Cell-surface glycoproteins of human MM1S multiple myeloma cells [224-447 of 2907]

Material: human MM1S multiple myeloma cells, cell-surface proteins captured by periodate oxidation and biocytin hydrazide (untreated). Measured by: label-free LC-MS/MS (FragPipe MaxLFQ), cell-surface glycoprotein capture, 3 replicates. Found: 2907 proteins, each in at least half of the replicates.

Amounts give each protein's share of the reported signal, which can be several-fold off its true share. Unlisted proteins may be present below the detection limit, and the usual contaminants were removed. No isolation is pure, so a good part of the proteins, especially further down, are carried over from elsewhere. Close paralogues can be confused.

gene_name	accession	share (ppm)	annotated_in
XRCC6	P12956	780	nucleus and chromosome
NT5E	P21589	780	cell membrane
PRKCSH	P14314	780	endoplasmic reticulum
GAR1	Q9NY12	770	nucleus and nucleolus
VDAC2	P45880	770	mitochondrion and membrane
DDX5	P17844	770	nucleus and nucleolus
IARS1	P41252	760	cytoplasm and cytosol
RPL21	P46778	760	cytoplasm and cytosol
FAM3C	Q92520	760	secreted and cytoplasmic vesicle
PDIA4	P13667	760	endoplasmic reticulum and melanosome
SURF4	O15260	760	endoplasmic reticulum and Golgi
NONO	Q15233	750	nucleus and nucleolus
SCARB2	Q14108	750	lysosome
FMNL1	O95466	750	cytoplasm and cell membrane
VARS1	P26640	750	
OSBPL8	Q9BZF1	750	endoplasmic reticulum and nucleus
PCCA	P05165	740	mitochondrion
GUSB	P08236	740	lysosome
HLA-DPA1	P20036	730	cell membrane and endoplasmic reticulum
MATR3	P43243	730	nucleus
SLC29A1	Q99808	720	basolateral cell membrane and apical cell membrane
ATP5MG	O75964	720	mitochondrion
MDH2	P40926	720	mitochondrion
C16orf54	Q6UWD8	710	membrane
RPS23	P62266	710	cytoplasm and cytosol
PGK1	P00558	710	cytoplasm and cytosol
AGK	Q53H12	710	mitochondrion
ATP5F1C	P36542	710	mitochondrion
DDX3X	O00571	700	cell membrane and nucleus
DOCK2	Q92608	700	endomembrane system and cytoplasm
SPINT1	O43278	690	secreted and cytoplasm
MCCC2	Q9HCC0	690	mitochondrion
RPL8	P62917	690	cytoplasm
HNRNPA1	P09651	680	nucleus and cytoplasm
GNAS	Q5JWF2	680	cell membrane and apical cell membrane
MCM7	P33993	680	nucleus and chromosome
HNRNPH2	P55795	680	nucleus and nucleoplasm
UBA1	P22314	680	cytoplasm and mitochondrion
STT3B	Q8TCJ2	670	endoplasmic reticulum
RSL1D1	O76021	670	nucleus and nucleolus
ABCC1	P33527	670	cell membrane and basolateral cell membrane
HP1BP3	Q5SSJ5	660	nucleus and chromosome
YBX1	P67809	650	cytoplasm and nucleus
GFPT1	Q06210	650	
CD276	Q5ZPR3	640	membrane
RAB7A	P51149	640	cytoplasmic vesicle and phagosome membrane
VCP	P55072	640	cytoplasm and cytosol
NCSTN	Q92542	640	membrane and cytoplasmic vesicle membrane
COX5A	P20674	640	mitochondrion
GLS	O94925	640	mitochondrion and cytoplasm
EIF5A	P63241	640	cytoplasm and nucleus
ALDOA	P04075	630	cytoplasm and myofibril
HNRNPK	P61978	630	cytoplasm and nucleus
EIF3F	O00303	630	cytoplasm
ANXA5	P08758	630	
HADHB	P55084	630	mitochondrion and endoplasmic reticulum
PDCD6IP	Q8WUM4	630	cytoplasm and cytosol
RAB11B	Q15907	620	recycling endosome membrane and cytoplasmic vesicle
PSMD12	O00232	620	
RPL7A	P62424	620	cytoplasm
PCBP1	Q15365	620	nucleus and cytoplasm
YWHAQ	P27348	620	cytoplasm
PDIA6	Q15084	610	endoplasmic reticulum and cell membrane
ICAM1	P05362	610	membrane
RPL24	P83731	610	cytoplasm
RPL27	P61353	610	cytoplasm and cytosol
RPL5	P46777	600	cytoplasm and nucleus
RPL28	P46779	600	cytoplasm
RPL34	P49207	600	cytoplasm and cytosol
DNAJB11	Q9UBS4	600	endoplasmic reticulum
ERCC4	Q92889	600	nucleus and chromosome
LONP1	P36776	600	mitochondrion
UCHL1	P09936	590	cytoplasm and endoplasmic reticulum
UMPS	P11172	590	
HNRNPUL2	Q1KMD3	590	nucleus
COPB1	P53618	590	cytoplasm and Golgi
S100A11	P31949	590	cytoplasm and nucleus
COPG1	Q9Y678	590	cytoplasm and Golgi
PRDX1	Q06830	590	cytoplasm and melanosome
ARHGAP1	Q07960	590	cytoplasm
ANXA11	P50995	590	cytoplasm and melanosome
CD74	P04233	590	cell membrane and endoplasmic reticulum
EIF3A	Q14152	580	cytoplasm
RPL22	P35268	580	cytoplasm
NUP210	Q8TEM1	580	nucleus and nuclear pore complex
LGALS1	P09382	580	secreted and extracellular space
NOMO2	Q5JPE7	580	endoplasmic reticulum
NOP58	Q9Y2X3	570	nucleus and nucleolus
ILF2	Q12905	570	nucleus and nucleolus
OLA1	Q9NTK5	570	cytoplasm and nucleus
PSMC4	P43686	570	cytoplasm and nucleus
CDC42	P60953	570	cell membrane and cytoplasm
DPM1	O60762	570	endoplasmic reticulum
COPA	P53621	560	cytoplasm and Golgi
CDK1	P06493	560	nucleus and cytoplasm
CSE1L	P55060	560	cytoplasm and nucleus
SNRPD3	P62318	560	cytoplasm and cytosol
NEO1	Q92859	550	cell membrane
ROBO1	Q9Y6N7	550	cell membrane and cell projection
DKC1	O60832	550	nucleus and nucleolus
IPO5	O00410	550	cytoplasm and nucleus
UQCRC2	P22695	550	mitochondrion
MYO6	Q9UM54	550	Golgi and nucleus
DDX39A	O00148	550	nucleus and cytoplasm
RPL18A	Q02543	550	cytoplasm
LDHA	P00338	550	cytoplasm
SAR1A	Q9NR31	540	endoplasmic reticulum and Golgi
RAB8A	P61006	540	cell membrane and Golgi
SND1	Q7KZF4	540	cytoplasm and nucleus
PSMD3	O43242	540	
HACD3	Q9P035	540	endoplasmic reticulum
NCL	P19338	540	nucleus and nucleolus
STOML2	Q9UJZ1	540	cell membrane and mitochondrion
HADH	Q16836	540	mitochondrion
PRKDC	P78527	540	nucleus and nucleolus
FASN	P49327	540	cytoplasm and melanosome
SLC38A2	Q96QD8	540	cell membrane
PAICS	P22234	540	
RPL10	P27635	540	cytoplasm
ATP2A2	P16615	540	endoplasmic reticulum and sarcoplasmic reticulum membrane
PCMT1	P22061	530	cytoplasm and cytosol
GNAI2	P04899	530	cytoplasm and cytoskeleton
XPO1	O14980	530	cytoplasm and nucleus
PTPRA	P18433	530	cell membrane and cell junction
GH1	P01241	530	secreted
RPS25	P62851	530	cytoplasm
CLDND1	Q9NY35	530	cell junction and tight junction
PFKL	P17858	520	cytoplasm
SFXN1	Q9H9B4	520	mitochondrion
SRM	P19623	520	
RPS5	P46782	520	cytoplasm and nucleus
TXN	P10599	520	nucleus and cytoplasm
PLPP1	O14494	520	cell membrane and apical cell membrane
YARS1	P54577	510	cytoplasm and nucleus
PPA1	Q15181	510	cytoplasm
ARHGEF2	Q92974	510	cytoplasm and cytoskeleton
ARF5	P84085	510	Golgi and cytoplasm
CNNM4	Q6P4Q7	510	cell membrane
MARS1	P56192	510	cytoplasm and cytosol
SLC38A1	Q9H2H9	510	cell membrane
PANX1	Q96RD7	510	cell membrane and endoplasmic reticulum
ARF4	P18085	510	Golgi and membrane
CCT3	P49368	510	cytoplasm
GART	P22102	500	
RPL10A	P62906	500	cytoplasm
DDX18	Q9NVP1	500	nucleus and nucleolus
TNFRSF10A	O00220	500	cell membrane and membrane raft
SEC61A1	P61619	500	endoplasmic reticulum
EMB	Q6PCB8	500	cell membrane and synapse
NAMPT	P43490	500	nucleus and cytoplasm
MYBBP1A	Q9BQG0	500	cytoplasm and nucleus
RPS20	P60866	500	cytoplasm
PCBP2	Q15366	500	nucleus and cytoplasm
TM9SF3	Q9HD45	500	membrane
BCKDHB	P21953	490	mitochondrion
DLAT	P10515	490	mitochondrion
TMEM63A	O94886	490	lysosome and early endosome membrane
CALU	O43852	490	endoplasmic reticulum and Golgi
RALY	Q9UKM9	490	nucleus
TMEM165	Q9HC07	490	Golgi
PLXNA1	Q9UIW2	490	cell membrane
ATL3	Q6DD88	480	endoplasmic reticulum
RPL12	P30050	480	cytoplasm
FDPS	P14324	480	cytoplasm
SF3B1	O75533	480	nucleus
SNRPE	P62304	480	cytoplasm and cytosol
CCDC47	Q96A33	480	endoplasmic reticulum and rough endoplasmic reticulum membrane
ECE1	P42892	480	cell membrane
HNRNPD	Q14103	480	nucleus and cytoplasm
VAV1	P15498	480	
YWHAG	P61981	470	cytoplasm and cytosol
KPNB1	Q14974	470	cytoplasm and nucleus
TOP2B	Q02880	470	nucleus and nucleolus
DHX9	Q08211	470	nucleus and nucleoplasm
COPE	O14579	470	cytoplasm and Golgi
ANO6	Q4KMQ2	470	cell membrane
ABCE1	P61221	470	cytoplasm and mitochondrion
HLA-DPB1	P04440	470	cell membrane and endoplasmic reticulum
TMX3	Q96JJ7	470	endoplasmic reticulum
SYPL1	Q16563	460	cytoplasmic vesicle membrane and melanosome
RPS17	P08708	460	cytoplasm and nucleus
PSMD11	O00231	460	nucleus and cytoplasm
DAG1	Q14118	460	secreted and extracellular space
EEF1D	P29692	460	nucleus
IGF2R	P11717	460	Golgi and endosome membrane
LARS1	Q9P2J5	460	cytoplasm
RPL23A	P62750	450	cytoplasm and nucleus
TOP1	P11387	450	nucleus and nucleolus
RAB5C	P51148	450	cell membrane and early endosome membrane
SLC5A6	Q9Y289	450	cell membrane and apical cell membrane
HAT1	O14929	450	nucleus and mitochondrion
IGLL5	B9A064	450	secreted
RPS10	P46783	450	cytoplasm and nucleus
SLC39A10	Q9ULF5	450	cell membrane and apical cell membrane
TCP1	P17987	450	cytoplasm and cytosol
CYFIP2	Q96F07	450	cytoplasm and nucleus
INSR	P06213	440	cell membrane and late endosome
EIF3C	Q99613	440	cytoplasm
RPL32	P62910	440	cytoplasm
MAGT1	Q9H0U3	440	cell membrane and endoplasmic reticulum
PTBP1	P26599	430	nucleus
LCP1	P13796	430	cytoplasm and cytoskeleton
ERGIC1	Q969X5	430	endoplasmic reticulum and Golgi
TRAP1	Q12931	430	mitochondrion
APOE	P02649	430	secreted and extracellular space
RPL15	P61313	430	cytoplasm
RRBP1	Q9P2E9	420	endoplasmic reticulum
EIF4A1	P60842	420	cytoplasm and perinuclear region
TNFRSF17	Q02223	420	cell membrane and endomembrane system
PSMC1	P62191	420	cytoplasm and nucleus
CCT7	Q99832	420	cytoplasm
HADHA	P40939	420	mitochondrion
LDHB	P07195	420	cytoplasm and mitochondrion
CYC1	P08574	420	mitochondrion
CXADR	P78310	410	cell membrane and basolateral cell membrane
DLD	P09622	410	mitochondrion and nucleus
GLUD1	P00367	410	mitochondrion and endoplasmic reticulum
ICOSLG	O75144	410	cell membrane
STK26	Q9P289	410	cytoplasm and Golgi
LSM3	P62310	410	nucleus
TIMM44	O43615	410	mitochondrion
SLC12A2	P55011	410	basolateral cell membrane
PLEC	Q15149	410	cytoplasm and cytoskeleton
MKI67	P46013	410	chromosome and nucleus